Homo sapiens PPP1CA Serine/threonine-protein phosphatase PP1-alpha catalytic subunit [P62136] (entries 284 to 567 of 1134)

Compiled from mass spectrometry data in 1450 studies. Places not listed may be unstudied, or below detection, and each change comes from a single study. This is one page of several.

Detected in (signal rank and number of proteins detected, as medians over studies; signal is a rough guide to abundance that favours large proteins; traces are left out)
- gingival fibroblasts (Homo sapiens with Human alphaherpesvirus 1) [rank 540 of 5200 (1 study)]
- SCC61 cells [rank 430 of 3300 (1 study)]
- induced pluripotent stem cells [rank 630 of 7000 (20 studies, middle half 400 to 780)]
- iPSC-derived cortical neurons [rank 560 of 5500 (2 studies, 500 to 630)]
- bone marrow [rank 470 of 3800 (2 studies, 330 to 610)]
- HAP1 cells [rank 650 of 7100 (9 studies, middle half 450 to 880)]
- myoblasts (Homo sapiens with Zika virus) [rank 440 of 3300 (1 study)]
- LPS141 cells [rank 630 of 6600 (1 study)]
- induced neurons [rank 590 of 5900 (5 studies, 470 to 3800)]
- RPE1 cells [rank 430 of 3000 (5 studies, 230 to 1000)]
- SUM159PT cells [rank 600 of 6000 (4 studies, 320 to 960)]
- ABC-1 cells [rank 450 of 3300 (1 study)]
- SiHa cells (Homo sapiens with Human papillomavirus type 16) [rank 490 of 3900 (1 study)]
- keratinocytes [rank 500 of 4100 (6 studies, 280 to 1200)]
- chronic lymphocytic leukemia cells [rank 480 of 3800 (3 studies, 230 to 600)]
- JHOC-5 cells [rank 650 of 6900 (2 studies, 580 to 720)]
- Ewing sarcoma xenograft tumors (Homo sapiens with Mus musculus) [rank 580 of 5600 (1 study)]
- stem cell-derived cerebral organoids [rank 580 of 5600 (1 study)]
- liver endothelial cells [rank 720 of 8400 (1 study)]
- ileum [rank 470 of 3500 (1 study)]
- QBI-293 cells [rank 660 of 7000 (1 study)]
- 786-O cells [rank 370 of 2200 (1 study)]
- SUP-T1 cells [rank 410 of 2700 (2 studies)]
- B-ALL cells [rank 340 of 1800 (1 study)]
- kidney tubulointerstitium [rank 660 of 6800 (1 study)]
- CD8+ T cell clones [rank 420 of 2800 (1 study)]
- ECRF24 cells [rank 460 of 3300 (1 study)]
- H441 cells [rank 690 of 7600 (3 studies, 420 to 750)]
- blood outgrowth endothelial cells [rank 730 of 8300 (1 study)]
- ReN-derived astrocytes [rank 380 of 2300 (1 study)]
- endothelial colony forming cells [rank 730 of 8300 (1 study)]
- UPMM3 cells [rank 460 of 3200 (1 study)]
- PC-3 cells [rank 580 of 5200 (9 studies, middle half 490 to 900)]
- Huh7 cells (Homo sapiens with Dengue virus) [rank 350 of 1800 (1 study)]
- MelJuSo cells [rank 580 of 5000 (2 studies, 380 to 780)]
- 2-cell embryo [rank 640 of 6100 (1 study)]
- NCI-H2030 cells [rank 610 of 5600 (2 studies, 390 to 840)]
- MRC-5 cells (Homo sapiens with Simian adenovirus Y25 with Severe acute respiratory syndrome coronavirus 2) [rank 630 of 5900 (1 study)]
- pheochromocytoma cells [rank 500 of 3600 (1 study)]
- skin-derived mast cells [rank 530 of 4100 (1 study)]
- placental villi [rank 470 of 3200 (1 study)]
- cardiac endothelial cells [rank 760 of 8400 (1 study)]
- K562 cells [rank 640 of 5900 (23 studies, middle half 470 to 1500)]
- KM12C cells [rank 690 of 6800 (1 study)]
- SW620 cells [rank 590 of 5000 (6 studies, 210 to 2400)]
- esophageal epithelium [rank 420 of 2500 (1 study)]
- VCaP cells [rank 710 of 7100 (1 study)]
- T47D cells [rank 520 of 3800 (7 studies, 280 to 1300)]
- neural stem cells [rank 770 of 8400 (2 studies, 580 to 960)]
- T-REx-293 cells [rank 710 of 7100 (2 studies, 500 to 920)]
- A1847 cells [rank 560 of 4400 (1 study)]
- CD8+ T cells [rank 420 of 2400 (4 studies, 300 to 560)]
- THP-1 cells [rank 580 of 4600 (18 studies, middle half 440 to 760)]
- iPSC-derived midbrain progenitor cells [rank 700 of 6700 (1 study)]
- C1R cells [rank 410 of 2200 (1 study)]
- A549 cells (Homo sapiens with Severe acute respiratory syndrome coronavirus 2) [rank 550 of 4100 (4 studies, 420 to 4500)]
- placental villi (Homo sapiens with Zika virus) [rank 490 of 3200 (1 study)]
- THP-1 macrophages [rank 550 of 4000 (10 studies, middle half 440 to 850)]
- hCMEC/D3 cells [rank 640 of 5500 (2 studies, 340 to 940)]
- AML cells [rank 660 of 5800 (4 studies, 590 to 1300)]
- PANC-1 and stellate cell co-culture [rank 390 of 2000 (1 study)]
- KM12SM cells [rank 710 of 6700 (1 study)]
- dermal lymphatic endothelial cells [rank 600 of 4600 (1 study)]
- BEAS-2B cells [rank 440 of 2500 (3 studies, 270 to 720)]
- T2 cells [rank 600 of 4700 (1 study)]
- NCI-H929 cells [rank 810 of 8500 (1 study)]
- HMy2.C1R cells [rank 780 of 7700 (1 study)]
- 92-1 cells [rank 480 of 2900 (1 study)]
- H4 neuroglioma cells [rank 520 of 3500 (1 study)]
- A375 cells [rank 670 of 5600 (14 studies, middle half 490 to 1200)]
- SK-MEL-147 cells [rank 800 of 8000 (1 study)]
- C3A cells [rank 530 of 3400 (1 study)]
- QH cells [rank 530 of 3500 (1 study)]
- U-87 MG cells [rank 640 of 5200 (4 studies, 280 to 1400)]
- SEM cells [rank 810 of 8100 (1 study)]
- thoracic aorta [rank 740 of 6800 (1 study)]
- pancreatic cancer cells [rank 710 of 6300 (3 studies, 600 to 1600)]
- colorectal cancer organoids [rank 720 of 6400 (1 study)]
- BPH1 cells [rank 360 of 1600 (1 study)]
- CaOV3 cells [rank 640 of 5000 (1 study)]
- NUGC-4 cells [rank 440 of 2300 (1 study)]
- C-33 A cells [rank 340 of 1400 (1 study)]
- endothelial cells [rank 470 of 2700 (2 studies, 260 to 680)]
- HEL cells [rank 680 of 5500 (1 study)]
- tonsil [rank 550 of 3600 (2 studies, 540 to 570)]
- temporal lobe [rank 570 of 3800 (1 study)]
- embryonic stem cells [rank 780 of 7100 (6 studies, 120 to 3300)]
- NCI-H23 cells [rank 690 of 5400 (2 studies, 600 to 770)]
- medulloblastoma tumor [rank 860 of 8300 (1 study)]
- circulating osteoprogenitor cells [rank 500 of 2900 (1 study)]
- hepatocyte-like cells [rank 540 of 3300 (1 study)]
- esophagus [rank 550 of 3400 (5 studies, 180 to 1300)]
- RD cells [rank 830 of 7700 (2 studies, 370 to 1300)]
- MCF10A cells [rank 560 of 3400 (9 studies, middle half 430 to 770)]
- urothelial tumoroids [rank 590 of 3800 (1 study)]
- hTERT RPE-1 cells [rank 810 of 7100 (3 studies, 530 to 2400)]
- differentiated neural progenitor cells [rank 740 of 5900 (1 study)]
- iPSC-derived endothelial cells [rank 790 of 6700 (1 study)]
- cardiac fibroblasts [rank 540 of 3200 (2 studies, 490 to 600)]
- brain organoids (Homo sapiens with Oropouche virus) [rank 700 of 5200 (1 study)]
- HUVEC [rank 770 of 6300 (6 studies, 360 to 1000)]
- CD4+ CAR-T cells [rank 690 of 5100 (1 study)]
- neuroepithelial stem cells [rank 550 of 3200 (1 study)]
- appendix [rank 440 of 2000 (1 study)]
- DU145 cells [rank 770 of 6200 (2 studies, 630 to 900)]
- UPMM2 cells [rank 540 of 3000 (1 study)]
- prostate [rank 670 of 4700 (2 studies, 360 to 980)]
- NCM460 cells [rank 360 of 1300 (1 study)]
- HK-2 cells [rank 670 of 4600 (2 studies, 650 to 680)]
- pancreas [rank 720 of 5400 (4 studies, 500 to 2900)]
- MRC-5 cells [rank 590 of 3500 (3 studies, 350 to 890)]
- neuroblastoma cells [rank 470 of 2300 (2 studies, 400 to 550)]
- gingival crevicular fluid (Homo sapiens with microbial community) [rank 490 of 2500 (1 study)]
- tumor-associated macrophages [rank 670 of 4700 (2 studies, 510 to 840)]
- SCC13 cells [rank 650 of 4400 (1 study)]
- induced hepatocytes [rank 760 of 5900 (1 study)]
- SiHa cells [rank 380 of 1400 (1 study)]
- kidney organoids [rank 620 of 3800 (2 studies, 320 to 930)]
- OMM2.5 cells [rank 580 of 3400 (1 study)]
- pancreatic tumor epithelium [rank 570 of 3200 (1 study)]
- MDA-MB-436 cells [rank 410 of 1600 (1 study)]
- 3D intestinal model (Homo sapiens with Entamoeba histolytica) [rank 360 of 1200 (1 study)]
- A549 cells (Homo sapiens with Influenza A virus) [rank 850 of 7100 (4 studies, 250 to 2800)]
- ascending colon [rank 480 of 2300 (1 study)]
- germinal vesicle oocytes [rank 790 of 6000 (1 study)]
- HLE-B3 cells [rank 690 of 4600 (1 study)]
- NB4 cells [rank 720 of 4900 (2 studies, 400 to 1000)]
- BLM cells [rank 900 of 7700 (1 study)]
- medulla oblongata [rank 550 of 2900 (1 study)]
- trophectoderm-like cells [rank 960 of 8600 (1 study)]
- cytotrophoblast progenitor cells [rank 560 of 2900 (1 study)]
- SNU-387 cells [rank 820 of 6300 (2 studies, 490 to 1200)]
- A2780 cells [rank 890 of 7300 (3 studies, 420 to 920)]
- occipital cortex [rank 640 of 3800 (1 study)]
- valve interstitial cells [rank 910 of 7600 (1 study)]
- adipose-derived stem cells [rank 580 of 3100 (1 study)]
- iPSC-derived cardiomyocytes [rank 720 of 4600 (8 studies, middle half 530 to 1200)]
- fibroblasts (Homo sapiens with Murine respirovirus) [rank 900 of 7300 (1 study)]
- 3D intestinal model [rank 350 of 1100 (1 study)]
- dermal fibroblasts [rank 770 of 5300 (10 studies, middle half 680 to 1100)]
- epidermis [rank 460 of 1900 (3 studies, 330 to 540)]
- HepG2 cells [rank 810 of 5800 (21 studies, middle half 560 to 1100)]
- bone marrow stromal stem cells [rank 650 of 3700 (1 study)]
- ovarian tumor [rank 920 of 7300 (3 studies, 410 to 1400)]
- iPSC-derived midbrain dopaminergic neurons [rank 880 of 6800 (2 studies, 580 to 1200)]
- epidermal keratinocytes [rank 580 of 2900 (3 studies, 390 to 1100)]
- Kasumi-1 cells [rank 720 of 4500 (3 studies, 330 to 1500)]
- MDA-MB-468 cells [rank 790 of 5400 (4 studies, 480 to 1100)]
- LS174T cells [rank 750 of 4700 (2 studies, 330 to 1200)]
- MO3.13 cells [rank 440 of 1700 (4 studies, 200 to 990)]
- H1975 cells [rank 600 of 3000 (1 study)]
- fibroblasts [rank 830 of 5700 (6 studies, 180 to 1400)]
- exocrine pancreas [rank 830 of 5800 (2 studies, 780 to 890)]
- NCI-H838 cells [rank 620 of 3100 (1 study)]
- diffuse intrinsic pontine glioma cells [rank 560 of 2600 (1 study)]
- Hs 578T cells [rank 830 of 5600 (2 studies, 620 to 1000)]
- pancreatic ductal adenocarcinoma cells [rank 420 of 1400 (1 study)]
- colon goblet cells [rank 900 of 6800 (1 study)]
- adrenal gland [rank 870 of 6300 (3 studies, 660 to 1700)]
- IGROV1 cells [rank 790 of 5200 (1 study)]
- SK-N-BE(2) cells [rank 890 of 6600 (2 studies, 760 to 1000)]
- 22Rv1 cells [rank 780 of 5100 (9 studies, middle half 630 to 1500)]
- MD55A3 cells [rank 970 of 7700 (1 study)]
- KBM-7 cells [rank 960 of 7500 (1 study)]
- mesenchymal stem cells [rank 770 of 4800 (4 studies, 360 to 3400)]
- iPSC-derived neurons [rank 900 of 6600 (5 studies, 430 to 1500)]
- aortic smooth muscle cells [rank 800 of 5300 (1 study)]
- choroid plexus organoids [rank 880 of 6300 (1 study)]
- Huh1 cells [rank 850 of 5900 (2 studies, 780 to 920)]
- dermal microvascular endothelial cells [rank 910 of 6700 (2 studies, 690 to 1100)]
- differentiated SH-SY5Y cells [rank 410 of 1300 (1 study)]
- oral squamous cell carcinoma [rank 760 of 4600 (1 study)]
- 451Lu cells [rank 710 of 4000 (1 study)]
- interventricular septum [rank 830 of 5400 (1 study)]
- coronary artery endothelial cells [rank 700 of 3900 (4 studies, 160 to 1400)]
- parietal cortex [rank 680 of 3700 (1 study)]
- transplanted colon organoids [rank 770 of 4700 (1 study)]
- skin [rank 660 of 3400 (10 studies, middle half 440 to 880)]
- U251 cells [rank 830 of 5400 (3 studies, 730 to 1200)]
- H460 cells [rank 780 of 4800 (2 studies, 660 to 900)]
- A-498 cells [rank 830 of 5300 (2 studies, 410 to 1200)]
- heart [rank 740 of 4200 (3 studies, 500 to 760)]
- placenta barrier model [rank 960 of 7000 (1 study)]
- intermediate monocytes [rank 740 of 4100 (1 study)]
- ovarian carcinoma [rank 760 of 4400 (1 study)]
- KURAMOCHI cells [rank 820 of 5100 (1 study)]
- A549 cells (Homo sapiens with Simian adenovirus Y25 with Severe acute respiratory syndrome coronavirus 2) [rank 920 of 6400 (1 study)]
- 293T cells [rank 850 of 5400 (2 studies, 300 to 1400)]
- colon organoids [rank 670 of 3300 (3 studies, 640 to 820)]
- brainstem organoids [rank 640 of 3000 (1 study)]
- K029A cells [rank 950 of 6600 (1 study)]
- HSC-6 cells [rank 670 of 3200 (1 study)]
- A375R cells [rank 890 of 5600 (1 study)]
- dermis [rank 500 of 1800 (2 studies, 480 to 520)]
- urothelial tumor cells [rank 720 of 3700 (1 study)]
- HT-1080 cells [rank 840 of 5000 (5 studies, 330 to 1700)]
- SK-MEL-2 cells [rank 960 of 6600 (1 study)]
- bone marrow mesenchymal progenitor cells [rank 700 of 3500 (1 study)]
- intestinal organoid monolayers (Homo sapiens with microbial community) [rank 950 of 6300 (1 study)]
- urinary bladder [rank 660 of 3100 (2 studies, 340 to 980)]
- A673 cells [rank 920 of 5900 (2 studies, 430 to 1400)]
- colon cancer cells [rank 930 of 6100 (1 study)]
- skeletal muscle [rank 660 of 3100 (8 studies, middle half 610 to 750)]
- BE(2)-C cells [rank 890 of 5400 (2 studies, 740 to 1000)]
- iPSC-derived skeletal muscle cells [rank 410 of 1200 (1 study)]
- SaOS-2 cells [rank 880 of 5400 (2 studies, 540 to 1200)]
- uterine fluid [rank 590 of 2400 (1 study)]
- limbal epithelial stem cells [rank 780 of 4100 (1 study)]
- SCC-25 cells [rank 700 of 3300 (1 study)]
- monocytes [rank 660 of 2900 (4 studies, 560 to 1000)]
- EBC-1 cells [rank 860 of 5000 (2 studies, 570 to 1200)]
- HMEC-1 cells [rank 710 of 3300 (1 study)]
- hematopoietic stem cells [rank 720 of 3500 (1 study)]
- BT-549 cells [rank 940 of 5900 (4 studies, 380 to 3000)]
- B cells [rank 660 of 2900 (3 studies, 600 to 1700)]
- skeletal muscle organoids [rank 370 of 920 (1 study)]
- visceral adipose tissue [rank 610 of 2500 (1 study)]
- skeletal muscle fibers [rank 660 of 2800 (2 studies, 590 to 730)]
- ES-2 cells [rank 860 of 4800 (1 study)]
- breast cell lines [rank 600 of 2300 (1 study)]
- adipose tissue mast cells [rank 680 of 3000 (1 study)]
- neural progenitor cells [rank 950 of 5700 (5 studies, 220 to 2400)]
- UM-UC-3 cells [rank 810 of 4100 (2 studies, 130 to 1500)]
- cancer cell lines [rank 1100 of 7300 (1 study)]
- glioblastoma cells [rank 1000 of 6800 (4 studies, 340 to 2700)]
- LS180 cells [rank 1300 of 11000 (1 study)]
- breast [rank 980 of 5900 (3 studies, 940 to 1200)]
- intestinal epithelial cell monolayers [rank 940 of 5500 (1 study)]
- infrarenal aorta [rank 620 of 2300 (1 study)]
- prostate cancer cells [rank 1200 of 8400 (2 studies, 680 to 1700)]
- umbilical vein endothelial cells [rank 820 of 4100 (6 studies, 550 to 1000)]
- WaGa cells (Homo sapiens with Merkel cell polyomavirus) [rank 830 of 4200 (1 study)]
- stem cell-derived islets [rank 880 of 4700 (1 study)]
- iPSC-derived cardioids [rank 870 of 4600 (1 study)]
- mammary epithelial and breast cancer cell lines [rank 840 of 4300 (1 study)]
- anus [rank 660 of 2600 (1 study)]
- bone marrow stromal cells [rank 690 of 2800 (2 studies, 410 to 970)]
- melanoma [rank 1100 of 7300 (3 studies, 1000 to 1500)]
- N/TERT keratinocytes [rank 900 of 4700 (1 study)]
- glioma stem cells [rank 1100 of 7000 (3 studies, 160 to 1700)]
- cerebral organoids [rank 960 of 5400 (9 studies, middle half 730 to 1300)]
- Ishikawa cells [rank 970 of 5400 (2 studies, 330 to 1600)]
- LNCaP AI cells [rank 1100 of 6700 (1 study)]
- skin fibroblasts [rank 850 of 4100 (9 studies, middle half 770 to 1100)]
- cortical plate [rank 680 of 2600 (1 study)]
- thyroid gland [rank 860 of 4100 (2 studies, 580 to 1100)]
- SK-N-BE(2) cells (Homo sapiens with Human alphaherpesvirus 3) [rank 1000 of 5600 (1 study)]
- patient-derived tumoroids [rank 1100 of 6600 (1 study)]
- bronchial epithelial cells (Homo sapiens with Severe acute respiratory syndrome coronavirus 2) [rank 980 of 5400 (1 study)]
- pancreatic tumor stroma [rank 590 of 1900 (1 study)]
- Huh7 cells (Homo sapiens with Severe acute respiratory syndrome coronavirus 2) [rank 1000 of 5900 (2 studies, 730 to 1300)]
- SKOV3-IP1 cells [rank 1100 of 6300 (1 study)]
- LNCaP cells [rank 1000 of 6000 (7 studies, 370 to 1800)]
- spleen [rank 770 of 3200 (1 study)]
- imBMEP-A cells [rank 800 of 3500 (1 study)]
- mitral valve [rank 740 of 3000 (1 study)]
- T-ALL cells [rank 940 of 4800 (2 studies, 370 to 1500)]
- alveolar type 2 epithelial cells [rank 690 of 2600 (1 study)]
- ventricular zone [rank 700 of 2600 (1 study)]
- pancreatic stellate cells [rank 720 of 2800 (2 studies, 650 to 790)]
- granulosa cells [rank 870 of 4000 (4 studies, 270 to 1200)]
- podocytes [rank 710 of 2700 (2 studies, 410 to 1000)]
- placenta [rank 620 of 2100 (2 studies, 600 to 650)]
- HEK293 Flp-In cells [rank 1300 of 8400 (1 study)]
- intrahepatic cholangiocarcinoma cell lines [rank 710 of 2700 (1 study)]
- cardiac organoids [rank 970 of 5000 (2 studies, 440 to 1500)]
- proximal tubular epithelial cells [rank 1100 of 6400 (1 study)]
- myoblasts [rank 720 of 2700 (2 studies, 340 to 1100)]
- skin mast cells [rank 750 of 2900 (1 study)]
- MDA-MB-435 cells [rank 630 of 2000 (1 study)]
- hippocampus [rank 900 of 4100 (2 studies, 760 to 1000)]
- adipocytes [rank 860 of 3700 (2 studies, 530 to 1200)]
- C-28/I2 cells [rank 870 of 3800 (1 study)]
- NIH:OVCAR-3 cells [rank 990 of 4900 (1 study)]
- dentate gyrus [rank 980 of 4900 (1 study)]
- myotubes [rank 710 of 2500 (3 studies, 610 to 1100)]
- OVSAHO cells [rank 1000 of 5000 (1 study)]
- primary hepatocytes [rank 1000 of 5400 (2 studies, 990 to 1100)]
- HCT-15 cells [rank 1100 of 5900 (2 studies, 440 to 1700)]
- enteroids [rank 1100 of 6300 (1 study)]
- pancreatic cancer cell lines [rank 840 of 3500 (1 study)]
- HCC38 cells [rank 440 of 960 (1 study)]
- lung adenocarcinoma cells [rank 1200 of 7100 (2 studies, 730 to 1700)]
- Caco-2 cells (Homo sapiens with Severe acute respiratory syndrome coronavirus 2) [rank 1000 of 5100 (4 studies, 410 to 1500)]